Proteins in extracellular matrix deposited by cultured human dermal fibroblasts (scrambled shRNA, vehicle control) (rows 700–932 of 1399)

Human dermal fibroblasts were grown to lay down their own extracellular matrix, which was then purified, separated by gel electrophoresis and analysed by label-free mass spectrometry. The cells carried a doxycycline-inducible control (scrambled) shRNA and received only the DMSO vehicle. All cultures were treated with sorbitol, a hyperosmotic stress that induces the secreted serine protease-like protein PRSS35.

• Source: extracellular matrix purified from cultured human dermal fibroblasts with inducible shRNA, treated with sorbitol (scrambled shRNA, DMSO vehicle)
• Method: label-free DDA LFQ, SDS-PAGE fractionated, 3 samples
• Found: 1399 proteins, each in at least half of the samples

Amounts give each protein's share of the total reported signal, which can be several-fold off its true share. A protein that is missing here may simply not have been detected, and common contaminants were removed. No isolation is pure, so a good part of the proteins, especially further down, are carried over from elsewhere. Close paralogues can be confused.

700. RER1 Protein RER1	91 ppm
701. RPL28 Large ribosomal subunit protein eL28	91 ppm, found in 2 of 3
702. CNP 2',3'-cyclic-nucleotide 3'-phosphodiesterase	90 ppm
703. GHITM Growth hormone-inducible transmembrane protein	90 ppm
704. PODXL Podocalyxin	90 ppm
705. PGAM1 Phosphoglycerate mutase 1	90 ppm
706. VAPB Vesicle-associated membrane protein-associated protein B/C	90 ppm
707. CLCN7 H(+)/Cl(-) exchange transporter 7	89 ppm, found in 2 of 3
708. PRDX6 Peroxiredoxin-6	89 ppm, found in 2 of 3
709. PDIA4 Protein disulfide-isomerase A4	88 ppm
710. MAGOHB Protein mago nashi homolog 2	88 ppm, found in 2 of 3
711. YWHAQ 14-3-3 protein theta	88 ppm, found in 2 of 3
712. TMEM205 Transmembrane protein 205	88 ppm, found in 2 of 3
713. EGFR Epidermal growth factor receptor	87 ppm
714. CLIC4 Chloride intracellular channel protein 4	87 ppm
715. MRPL37 Large ribosomal subunit protein mL37	87 ppm, found in 2 of 3
716. DSP Desmoplakin	87 ppm, found in 2 of 3
717. STING1 Stimulator of interferon genes protein	86 ppm, found in 2 of 3
718. TMCO1 Calcium load-activated calcium channel	86 ppm, found in 2 of 3
719. NDUFS8 NADH dehydrogenase [ubiquinone] iron-sulfur protein 8, mitochondrial	86 ppm, found in 2 of 3
720. LYN Tyrosine-protein kinase Lyn	86 ppm
721. ARHGAP1 Rho GTPase-activating protein 1	86 ppm
722. OAS2 2'-5'-oligoadenylate synthase 2	86 ppm
723. GLG1 Golgi apparatus protein 1	85 ppm
724. AHCY Adenosylhomocysteinase	85 ppm
725. LAMB1 Laminin subunit beta-1	85 ppm
726. RAB23 Ras-related protein Rab-23	84 ppm
727. MRC2 C-type mannose receptor 2	84 ppm
728. COL5A3 Collagen alpha-3(V) chain	83 ppm
729. UBA1 Ubiquitin-like modifier-activating enzyme 1	83 ppm
730. SLC25A20 Mitochondrial carnitine/acylcarnitine carrier protein	83 ppm
731. UFL1 E3 UFM1-protein ligase 1	82 ppm
732. FBN2 Fibrillin-2	82 ppm
733. TKT Transketolase	82 ppm
734. VAMP7 Vesicle-associated membrane protein 7	82 ppm
735. ERG28 Ergosterol biosynthetic protein 28 homolog	81 ppm, found in 2 of 3
736. ALCAM CD166 antigen	80 ppm
737. LAMA4 Laminin subunit alpha-4	80 ppm
738. CCT8 T-complex protein 1 subunit theta	80 ppm
739. MRPL12 Large ribosomal subunit protein bL12m	80 ppm
740. LBR Delta(14)-sterol reductase LBR	79 ppm
741. IMPDH2 Inosine-5'-monophosphate dehydrogenase 2	79 ppm
742. NCSTN Nicastrin	79 ppm
743. TP53BP1 TP53-binding protein 1	78 ppm
744. DAG1 Dystroglycan 1	78 ppm
745. RPL6 Large ribosomal subunit protein eL6	78 ppm
746. LOXL4 Lysyl oxidase homolog 4	78 ppm
747. NUP160 Nuclear pore complex protein Nup160	77 ppm
748. AP2B1 AP-2 complex subunit beta	77 ppm
749. RHOT2 Mitochondrial Rho GTPase 2	77 ppm
750. SUMO2/SUMO4/SUMO3 Small ubiquitin-related modifier 2	77 ppm, found in 2 of 3
751. ARL8B ADP-ribosylation factor-like protein 8B	77 ppm, found in 2 of 3
752. NES Nestin	77 ppm
753. SCIN Scinderin	77 ppm
754. SEPTIN2 Septin-2	76 ppm, found in 2 of 3
755. NCKAP1 Nck-associated protein 1	76 ppm, found in 2 of 3
756. RAB34 Ras-related protein Rab-34	76 ppm
757. CBX3 Chromobox protein homolog 3	76 ppm
758. TUBB2A/TUBB2B Tubulin beta-2A chain	75 ppm
759. RUVBL1 RuvB-like 1	74 ppm
760. DDX27 Probable ATP-dependent RNA helicase DDX27	74 ppm
761. CCT4 T-complex protein 1 subunit delta	74 ppm
762. TUFM Elongation factor Tu, mitochondrial	74 ppm
763. POLDIP3 Polymerase delta-interacting protein 3	74 ppm
764. PTBP1 Polypyrimidine tract-binding protein 1	74 ppm
765. PFKP ATP-dependent 6-phosphofructokinase, platelet type	74 ppm
766. PRPF19 Pre-mRNA-processing factor 19	74 ppm
767. SLC25A22 Mitochondrial glutamate carrier 1	73 ppm
768. VCP Transitional endoplasmic reticulum ATPase	73 ppm
769. TM9SF1 Transmembrane 9 superfamily member 1	73 ppm
770. SEPTIN9 Septin-9	73 ppm
771. SEC61G Protein transport protein Sec61 subunit gamma	72 ppm, found in 2 of 3
772. AP1G1 AP-1 complex subunit gamma-1	72 ppm
773. RAP1A Ras-related protein Rap-1A	72 ppm
774. GOLIM4 Golgi integral membrane protein 4	72 ppm
775. MACF1 Microtubule-actin cross-linking factor 1, isoforms 1/2/3/4/5	72 ppm
776. OXA1L Mitochondrial inner membrane protein OXA1L	71 ppm, found in 2 of 3
777. MRPL15 Large ribosomal subunit protein uL15m	71 ppm
778. PDCD6IP Programmed cell death 6-interacting protein	71 ppm
779. NEXN Nexilin	71 ppm
780. RRAGA/RRAGB Ras-related GTP-binding protein A	70 ppm
781. GNAI1 Guanine nucleotide-binding protein G(i) subunit alpha-1	70 ppm, found in 2 of 3
782. ACO1 Cytoplasmic aconitate hydratase	70 ppm
783. CALU Calumenin	70 ppm
784. DKK1/DKK2 Dickkopf-related protein 1	70 ppm, found in 2 of 3
785. DEGS1 Sphingolipid delta(4)-desaturase DES1	70 ppm, found in 2 of 3
786. SMARCA5 SWI/SNF-related matrix-associated actin-dependent regulator of chromatin subfamily A member 5	70 ppm
787. NDUFB6 NADH dehydrogenase [ubiquinone] 1 beta subcomplex subunit 6	69 ppm, found in 2 of 3
788. NDUFS7 NADH dehydrogenase [ubiquinone] iron-sulfur protein 7, mitochondrial	69 ppm
789. CCPG1 Cell cycle progression protein 1	69 ppm, found in 2 of 3
790. FLII Protein flightless-1 homolog	69 ppm
791. EBP 3-beta-hydroxysteroid-Delta(8),Delta(7)-isomerase	69 ppm, found in 2 of 3
792. TM9SF4 Transmembrane 9 superfamily member 4	69 ppm
793. FAF2 FAS-associated factor 2	68 ppm
794. RPL22L1 Ribosomal protein eL22-like	68 ppm, found in 2 of 3
795. C1GALT1C1 C1GALT1-specific chaperone 1	68 ppm, found in 2 of 3
796. NOC2L Nucleolar complex protein 2 homolog	68 ppm
797. DAD1 Dolichyl-diphosphooligosaccharide--protein glycosyltransferase subunit DAD1	68 ppm, found in 2 of 3
798. SLC35E1 Solute carrier family 35 member E1	67 ppm, found in 2 of 3
799. MRPS23 Small ribosomal subunit protein mS23	67 ppm, found in 2 of 3
800. RPL18A Large ribosomal subunit protein eL20	67 ppm, found in 2 of 3
801. TMTC3 Protein O-mannosyl-transferase TMTC3	67 ppm
802. TUBB1 Tubulin beta-1 chain	67 ppm
803. ILK Scaffold protein ILK	67 ppm
804. ATL3 Atlastin-3	67 ppm
805. PEX14 Peroxisomal membrane protein PEX14	67 ppm
806. COPB1 Coatomer subunit beta	66 ppm
807. GBA1 Lysosomal acid glucosylceramidase	66 ppm
808. UBAC2 Ubiquitin-associated domain-containing protein 2	65 ppm
809. BAZ1B Tyrosine-protein kinase BAZ1B	65 ppm
810. NBR1 Next to BRCA1 gene 1 protein	65 ppm
811. SGCE Epsilon-sarcoglycan	65 ppm
812. IPO7 Importin-7	65 ppm
813. TAX1BP1 Tax1-binding protein 1	65 ppm
814. VASP Vasodilator-stimulated phosphoprotein	64 ppm
815. RAB3B Ras-related protein Rab-3B	64 ppm, found in 2 of 3
816. NSF Vesicle-fusing ATPase	63 ppm
817. EIF4G1 Eukaryotic translation initiation factor 4 gamma 1	63 ppm
818. AP2A1 AP-2 complex subunit alpha-1	63 ppm
819. RANBP2 E3 SUMO-protein ligase RanBP2	63 ppm
820. ACBD5 Acyl-CoA-binding domain-containing protein 5	63 ppm
821. LSAMP Limbic system-associated membrane protein	63 ppm
822. SLC25A10 Mitochondrial dicarboxylate carrier	62 ppm
823. PSMD3 26S proteasome non-ATPase regulatory subunit 3	62 ppm
824. TAPBP Tapasin	62 ppm, found in 2 of 3
825. MAP4 Microtubule-associated protein 4	62 ppm
826. PEX11B Peroxisomal membrane protein 11B	62 ppm
827. FBL rRNA 2'-O-methyltransferase fibrillarin	62 ppm
828. DDX17 Probable ATP-dependent RNA helicase DDX17	62 ppm
829. MRPL22 Large ribosomal subunit protein uL22m	62 ppm
830. GPR89B/GPR89A Golgi pH regulator B	62 ppm, found in 2 of 3
831. ATP6V1C1 V-type proton ATPase subunit C 1	62 ppm
832. PTGIS Prostacyclin synthase	61 ppm
833. PLGRKT Plasminogen receptor (KT)	61 ppm
834. RPS4Y1 Small ribosomal subunit protein eS4, Y isoform 1	61 ppm, found in 2 of 3
835. NOMO3/NOMO2 BOS complex subunit NOMO3	61 ppm
836. RPF2 Ribosome production factor 2 homolog	60 ppm, found in 2 of 3
837. GNA14 Guanine nucleotide-binding protein subunit alpha-14	60 ppm
838. RRS1 Ribosome biogenesis regulatory protein homolog	60 ppm, found in 2 of 3
839. COX7A2L Cytochrome c oxidase subunit 7A2-like, mitochondrial	60 ppm, found in 2 of 3
840. CDH11 Cadherin-11	60 ppm
841. CCNY Cyclin-Y	60 ppm, found in 2 of 3
842. KGD4 Alpha-ketoglutarate dehydrogenase component 4	60 ppm
843. HLA-H Putative HLA class I histocompatibility antigen, alpha chain H	60 ppm
844. ERBIN Erbin	59 ppm
845. GFPT1 Glutamine--fructose-6-phosphate aminotransferase [isomerizing] 1	59 ppm
846. DIMT1 Dimethyladenosine transferase	59 ppm, found in 2 of 3
847. CERS2 Ceramide synthase 2	59 ppm, found in 2 of 3
848. FERMT3 Fermitin family homolog 3	59 ppm
849. NCOA4 Nuclear receptor coactivator 4	59 ppm
850. SEC62 Translocation protein SEC62	58 ppm
851. ITGA3 Integrin alpha-3	58 ppm
852. SFPQ Splicing factor, proline- and glutamine-rich	58 ppm
853. MRPL19 Large ribosomal subunit protein bL19m	58 ppm
854. RAB13 Ras-related protein Rab-13	58 ppm
855. PSMD11 26S proteasome non-ATPase regulatory subunit 11	58 ppm
856. ABHD12 Lysophosphatidylserine lipase ABHD12	57 ppm
857. RNF213 E3 ubiquitin-protein ligase RNF213	57 ppm
858. LACTB Serine beta-lactamase-like protein LACTB, mitochondrial	57 ppm
859. MPDU1 Mannose-P-dolichol utilization defect 1 protein	57 ppm, found in 2 of 3
860. MAN2A1 Alpha-mannosidase 2	57 ppm
861. NAPA Alpha-soluble NSF attachment protein	56 ppm, found in 2 of 3
862. SRPRB Signal recognition particle receptor subunit beta	56 ppm, found in 2 of 3
863. GNAQ Guanine nucleotide-binding protein G(q) subunit alpha	56 ppm, found in 2 of 3
864. BCAP29 B-cell receptor-associated protein 29	56 ppm, found in 2 of 3
865. PGAM5 Serine/threonine-protein phosphatase PGAM5, mitochondrial	56 ppm
866. CDIPT CDP-diacylglycerol--inositol 3-phosphatidyltransferase	56 ppm, found in 2 of 3
867. MPC2 Mitochondrial pyruvate carrier 2	56 ppm, found in 2 of 3
868. NAP1L1 Nucleosome assembly protein 1-like 1	56 ppm, found in 2 of 3
869. CYB5A Cytochrome b5	55 ppm, found in 2 of 3
870. PSMD2 26S proteasome non-ATPase regulatory subunit 2	55 ppm
871. JAK1 Tyrosine-protein kinase JAK1	55 ppm
872. SSBP1 Single-stranded DNA-binding protein, mitochondrial	55 ppm, found in 2 of 3
873. PGRMC2 Membrane-associated progesterone receptor component 2	54 ppm
874. EFR3A Protein EFR3 homolog A	54 ppm
875. ARMCX2 Armadillo repeat-containing X-linked protein 2	54 ppm
876. TREX1 Three-prime repair exonuclease 1	54 ppm, found in 2 of 3
877. HNRNPH3 Heterogeneous nuclear ribonucleoprotein H3	54 ppm
878. PI4K2A Phosphatidylinositol 4-kinase type 2-alpha	54 ppm, found in 2 of 3
879. CDH2 Cadherin-2	53 ppm, found in 2 of 3
880. PTPRK Receptor-type tyrosine-protein phosphatase kappa	53 ppm
881. COPG1 Coatomer subunit gamma-1	53 ppm
882. STXBP3 Syntaxin-binding protein 3	53 ppm
883. ZDHHC5 Palmitoyltransferase ZDHHC5	53 ppm, found in 2 of 3
884. HLA-B HLA class I histocompatibility antigen, B alpha chain	53 ppm, found in 2 of 3
885. CTNND1 Catenin delta-1	53 ppm
886. NQO1 NAD(P)H dehydrogenase [quinone] 1	53 ppm
887. TJP1 Tight junction protein 1	53 ppm
888. UACA Uveal autoantigen with coiled-coil domains and ankyrin repeats	53 ppm
889. TPM1 Tropomyosin alpha-1 chain	53 ppm
890. RANGAP1 Ran GTPase-activating protein 1	53 ppm
891. NOP56 Nucleolar protein 56	52 ppm
892. DDX3X/DDX3Y ATP-dependent RNA helicase DDX3X	52 ppm
893. SLC27A4 Long-chain fatty acid transport protein 4	52 ppm
894. HSD17B12 Very-long-chain 3-oxoacyl-CoA reductase	52 ppm, found in 2 of 3
895. PTPRG Receptor-type tyrosine-protein phosphatase gamma	52 ppm
896. GLUD1/GLUD2 Glutamate dehydrogenase 1, mitochondrial	52 ppm
897. RRAGC/RRAGD Ras-related GTP-binding protein C	52 ppm, found in 2 of 3
898. DBT Lipoamide acyltransferase component of branched-chain alpha-keto acid dehydrogenase complex, mitochondrial	51 ppm, found in 2 of 3
899. EXOG Nuclease EXOG, mitochondrial	51 ppm, found in 2 of 3
900. LAMC1 Laminin subunit gamma-1	51 ppm
901. MRPL44 Large ribosomal subunit protein mL44	51 ppm, found in 2 of 3
902. FKBP9 Peptidyl-prolyl cis-trans isomerase FKBP9	50 ppm
903. NDUFB5 NADH dehydrogenase [ubiquinone] 1 beta subcomplex subunit 5, mitochondrial	50 ppm, found in 2 of 3
904. STX5 Syntaxin-5	50 ppm, found in 2 of 3
905. PXDN Peroxidasin homolog	50 ppm
906. FAR1 Fatty acyl-CoA reductase 1	50 ppm
907. RARS1 Arginine--tRNA ligase, cytoplasmic	50 ppm
908. TMEM126A Transmembrane protein 126A	50 ppm, found in 2 of 3
909. ADGRE5 Adhesion G protein-coupled receptor E5	50 ppm
910. MAMDC2 MAM domain-containing protein 2	50 ppm
911. SLC25A4 ADP/ATP translocase 1	49 ppm, found in 2 of 3
912. SRPX Sushi repeat-containing protein SRPX	49 ppm, found in 2 of 3
913. TRAM1 Translocating chain-associated membrane protein 1	49 ppm, found in 2 of 3
914. KIAA2013 Uncharacterized protein KIAA2013	49 ppm, found in 2 of 3
915. PPP1CB Serine/threonine-protein phosphatase PP1-beta catalytic subunit	49 ppm, found in 2 of 3
916. DARS1 Aspartate--tRNA ligase, cytoplasmic	49 ppm
917. RAB12 Ras-related protein Rab-12	48 ppm, found in 2 of 3
918. P2RX4 P2X purinoceptor 4	48 ppm, found in 2 of 3
919. NPTN Neuroplastin	48 ppm, found in 2 of 3
920. SMPD4 Sphingomyelin phosphodiesterase 4	48 ppm
921. ESYT2 Extended synaptotagmin-2	48 ppm
922. CTSB Cathepsin B	48 ppm, found in 2 of 3
923. ITGB5 Integrin beta-5	48 ppm
924. POLR2A DNA-directed RNA polymerase II subunit RPB1	48 ppm
925. SEC63 Translocation protein SEC63 homolog	48 ppm
926. FGF5 Fibroblast growth factor 5	47 ppm, found in 2 of 3
927. TXNDC5 Thioredoxin domain-containing protein 5	47 ppm, found in 2 of 3
928. NUP155 Nuclear pore complex protein Nup155	47 ppm
929. DERL2 Derlin-2	47 ppm, found in 2 of 3
930. RAP2C Ras-related protein Rap-2c	47 ppm, found in 2 of 3
931. CPT1A Carnitine O-palmitoyltransferase 1, liver isoform	47 ppm
932. MARCHF5 E3 ubiquitin-protein ligase MARCHF5	47 ppm